## Proteome response of Saccharomyces cerevisiae to 30 minutes at 37 °C under proteasome inhibition

Bortezomib-treated yeast cultures were shifted from 25 °C to 37 °C for 30 minutes and compared with cultures kept at 25 °C, both with the inhibitor. Blocking the proteasome means increases mostly reflect new synthesis of heat-induced proteins rather than reduced degradation. Mild heat stress in yeast induces chaperones and stress-protective carbohydrate metabolism through Hsf1 and Msn2/4.

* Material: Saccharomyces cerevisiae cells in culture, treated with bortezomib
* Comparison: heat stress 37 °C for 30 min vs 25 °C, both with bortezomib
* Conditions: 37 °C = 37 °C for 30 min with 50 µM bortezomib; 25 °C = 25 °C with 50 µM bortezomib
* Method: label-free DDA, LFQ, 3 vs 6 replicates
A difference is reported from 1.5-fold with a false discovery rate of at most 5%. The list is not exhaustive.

Of 1795 proteins tested, 97 were higher and 34 lower in “37 °C” than in “25 °C”.

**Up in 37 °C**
* BTN2 Protein BTN2 [P53286]: 30x
* SSA4 Heat shock protein SSA4 [P22202]: 19x
* ALD3 Aldehyde dehydrogenase [NAD(P)+] 2 [P54114]: 12x
* HSP26 Heat shock protein 26 [P15992]: 11x
* TMC1 AN1-type zinc finger protein TMC1 [Q08422]: 8.1x
* RTC3 Restriction of telomere capping protein 3 [P38804]: 7.2x
* PGM2 Phosphoglucomutase 2 [P37012]: 6.5x
* TSL1 Trehalose synthase complex regulatory subunit TSL1 [P38427]: 6.1x
* CIT2 Citrate synthase, peroxisomal [P08679]: 5.9x
* YNR034W-A Uncharacterized protein YNR034W-A [Q3E841]: 5.7x
* HSP104 Heat shock protein 104 [P31539]: 5.6x
* HSP42 Heat shock protein 42 [Q12329]: 5.5x
* HSP78 Heat shock protein 78, mitochondrial [P33416]: 5.3x
* HXK1 Hexokinase-1 [P04806]: 5x
* CWP1 Cell wall protein CWP1 [P28319]: 4.9x
* GDB1 Glycogen debranching enzyme [Q06625]: 4.9x
* GLK1 Glucokinase-1 [P17709]: 4.3x
* HSP82 ATP-dependent molecular chaperone HSP82 [P02829]: 4.1x
* GAD1 Glutamate decarboxylase [Q04792]: 3.8x
* PNC1 Nicotinamidase [P53184]: 3.8x
* GRE3 NADPH-dependent aldose reductase GRE3 [P38715]: 3.7x
* AIM17 Probable oxidoreductase AIM17 [P23180]: 3.7x
* NQM1 Transaldolase NQM1 [P53228]: 3.5x
* TPS1 Alpha,alpha-trehalose-phosphate synthase [UDP-forming] 56 kDa subunit [Q00764]: 3.2x
* TPS2 Trehalose-phosphatase [P31688]: 3.2x
* UGA1 4-aminobutyrate aminotransferase [P17649]: 3.1x
* GOR1 Glyoxylate reductase 1 [P53839]: 3x
* GPH1 Glycogen phosphorylase [P06738]: 3x
* YMR090W UPF0659 protein YMR090W [Q04304]: 2.8x
* PST1 Cell wall mannoprotein PST1 [Q12355]: 2.8x
* HSP150 Cell wall mannoprotein HSP150 [P32478]: 2.7x
* SIC1 Protein SIC1 [P38634]: 2.7x
* SIS1 Protein SIS1 [P25294]: 2.6x
* ARO10 Transaminated amino acid decarboxylase [Q06408]: 2.5x
* SSE2 Heat shock protein homolog SSE2 [P32590]: 2.5x
* HCH1 Hsp90 co-chaperone HCH1 [P53834]: 2.4x
* UGP1 UTP--glucose-1-phosphate uridylyltransferase [P32861]: 2.4x
* FES1 Hsp70 nucleotide exchange factor FES1 [P38260]: 2.3x
* CPR6 Peptidyl-prolyl cis-trans isomerase CPR6 [P53691]: 2.3x
* YHR097C Uncharacterized protein YHR097C [P38809]: 2.3x
* ALD4 Potassium-activated aldehyde dehydrogenase, mitochondrial [P46367]: 2.2x
* GPD1 Glycerol-3-phosphate dehydrogenase [NAD(+)] 1 [Q00055]: 2.2x
* GSY2 Glycogen [starch] synthase isoform 2 [P27472]: 2.2x
* HSP10 10 kDa heat shock protein, mitochondrial [P38910]: 2.2x
* TDH1 Glyceraldehyde-3-phosphate dehydrogenase 1 [P00360]: 2.2x
* YMR196W Uncharacterized protein YMR196W [Q04336]: 2.1x
* YPR127W Putative pyridoxal reductase [Q06494]: 2.1x
* YGR250C Uncharacterized RNA-binding protein YGR250C [P53316]: 2x
* STI1 Heat shock protein STI1 [P15705]: 2x
* MDJ1 DnaJ homolog 1, mitochondrial [P35191]: 2x
* HSP60 Heat shock protein 60, mitochondrial [P19882]: 2x
* SSA1 Heat shock protein SSA1 [P10591]: 2x
* SDS24 Protein SDS24 [P38314]: 1.9x
* YDL124W NADPH-dependent alpha-keto amide reductase [Q07551]: 1.9x
* RCN2 Regulator of calcineurin 2 [Q12044]: 1.9x
* UFD1 Ubiquitin fusion degradation protein 1 [P53044]: 1.9x
* GRX1 Glutaredoxin-1 [P25373]: 1.9x
* PIR1 Cell wall mannoprotein PIR1 [Q03178]: 1.9x
* PET10 Protein PET10 [P36139]: 1.9x
* SRL2 Protein SRL2 [Q12020]: 1.9x
* MRP8 Uncharacterized protein MRP8 [P35719]: 1.9x
* GLD1 Golgi/endosome-localized DSC protein 1 [Q06104]: 1.8x
* HSP31 Glutathione-independent glyoxalase HSP31 [Q04432]: 1.8x
* PYK2 Pyruvate kinase 2 [P52489]: 1.8x
* YDR391C Uncharacterized protein YDR391C [Q04170]: 1.8x
* HFD1 Fatty aldehyde dehydrogenase HFD1 [Q04458]: 1.7x
* CIT1 Citrate synthase, mitochondrial [P00890]: 1.7x
* ARP3 Actin-related protein 3 [P47117]: 1.7x
* KAR2 Endoplasmic reticulum chaperone BiP [P16474]: 1.7x
* ERO1 Endoplasmic oxidoreductin-1 [Q03103]: 1.7x
* FMN1 Riboflavin kinase [Q03778]: 1.7x
* CUE5 Ubiquitin-binding protein CUE5 [Q08412]: 1.6x
* YBR056W Uncharacterized glycosyl hydrolase YBR056W [P38081]: 1.6x
* HSC82 ATP-dependent molecular chaperone HSC82 [P15108]: 1.6x
* GTT1 Glutathione S-transferase 1 [P40582]: 1.6x
* DCS1 m7GpppX diphosphatase [Q06151]: 1.6x
* WTM1 Transcriptional modulator WTM1 [Q12363]: 1.6x
* RPN11 Ubiquitin carboxyl-terminal hydrolase RPN11 [P43588]: 1.6x
* CAR2 Ornithine aminotransferase [P07991]: 1.6x
* CHA1 Catabolic L-serine/threonine dehydratase [P25379]: 1.6x
* SGT2 Small glutamine-rich tetratricopeptide repeat-containing protein 2 [Q12118]: 1.6x
* LSP1 Sphingolipid long chain base-responsive protein LSP1 [Q12230]: 1.6x
* ALD2 Aldehyde dehydrogenase [NAD(P)+] 1 [P47771]: 1.6x
* RSM10 Small ribosomal subunit protein uS10m [Q03201]: 1.6x
* PEP4 Saccharopepsin [P07267]: 1.6x
* GPP2 Glycerol-1-phosphate phosphohydrolase 2 [P40106]: 1.6x
* GCV1 Aminomethyltransferase, mitochondrial [P48015]: 1.6x
* YDJ1 Mitochondrial protein import protein MAS5 [P25491]: 1.6x
* PRX1 Peroxiredoxin PRX1, mitochondrial [P34227]: 1.5x
* YLR257W Uncharacterized protein YLR257W [Q06146]: 1.5x
* CMK2 Calcium/calmodulin-dependent protein kinase II [P22517]: 1.5x
* APA1 Protein APA1 [P16550]: 1.5x
* CLC1 Clathrin light chain [P17891]: 1.5x
* ATG40 Autophagy-related protein 40 [Q99325]: 1.5x
* OXP1 5-oxoprolinase [P28273]: 1.5x

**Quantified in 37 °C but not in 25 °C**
* FMP45 SUR7 family protein FMP45 [Q07651]: 3/3 replicates
* HBT1 Protein HBT1 [Q07653]: 3/3 replicates

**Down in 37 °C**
* KIN1 Serine/threonine protein kinase KIN1 [P13185]: 3.3x
* RPL3 Large ribosomal subunit protein uL3 [P14126]: 3.3x
* SMC3 Structural maintenance of chromosomes protein 3 [P47037]: 2.7x
* SSH1 Sec sixty-one protein homolog [P38353]: 2.5x
* SST2 Protein SST2 [P11972]: 2.2x
* MGS1 DNA-dependent ATPase MGS1 [P40151]: 2x
* STE24 CAAX prenyl protease 1 [P47154]: 2x
* EMW1 Essential for maintenance of the cell wall protein 1 [P42842]: 1.9x
* UTP6 U3 small nucleolar RNA-associated protein 6 [Q02354]: 1.9x
* URA7 CTP synthase 1 [P28274]: 1.8x
* ELP2 Elongator complex protein 2 [P42935]: 1.8x
* RPC82 DNA-directed RNA polymerase III subunit RPC3 [P32349]: 1.8x
* YKT6 Synaptobrevin homolog YKT6 [P36015]: 1.8x
* RRP6 Exosome complex exonuclease RRP6 [Q12149]: 1.8x
* UTP25 U3 small nucleolar RNA-associated protein 25 [P40498]: 1.7x
* DRS1 ATP-dependent RNA helicase DRS1 [P32892]: 1.7x
* UTP15 U3 small nucleolar RNA-associated protein 15 [Q04305]: 1.7x
* PWP2 Periodic tryptophan protein 2 [P25635]: 1.7x
* DBP9 ATP-dependent RNA helicase DBP9 [Q06218]: 1.7x
* UTP8 U3 small nucleolar RNA-associated protein 8 [P53276]: 1.7x
* NOG1 Nucleolar GTP-binding protein 1 [Q02892]: 1.7x
* FAA4 Long-chain-fatty-acid--CoA ligase 4 [P47912]: 1.7x
* RPN3 26S proteasome regulatory subunit RPN3 [P40016]: 1.7x
* HAS1 ATP-dependent RNA helicase HAS1 [Q03532]: 1.6x
* STU2 Protein STU2 [P46675]: 1.6x
* YDL157C Uncharacterized protein YDL157C, mitochondrial [Q12082]: 1.6x
* CDC9 DNA ligase 1 [P04819]: 1.6x
* CBF5 H/ACA ribonucleoprotein complex subunit CBF5 [P33322]: 1.6x
* NMD3 60S ribosomal export protein NMD3 [P38861]: 1.5x
* RIX1 Pre-rRNA-processing protein RIX1 [P38883]: 1.5x
* PRP43 Pre-mRNA-splicing factor ATP-dependent RNA helicase PRP43 [P53131]: 1.5x
* RRP9 Ribosomal RNA-processing protein 9 [Q06506]: 1.5x
* ERG5 C-22 sterol desaturase ERG5 [P54781]: 1.5x
* GCD11 Eukaryotic translation initiation factor 2 subunit gamma [P32481]: 1.5x

Increases are dominated by heat shock proteins (SSA4, HSP26, HSP42, HSP104, HSP78, HSP82) and enzymes that make trehalose and mobilise glycogen (TPS1, TPS2, TSL1, PGM2, GDB1, GPH1), with BTN2 showing the largest rise. Decreases include many ribosome biogenesis factors such as UTP6, UTP15, PWP2, NOG1 and several RNA helicases, in line with the known shutdown of ribosome production during heat stress.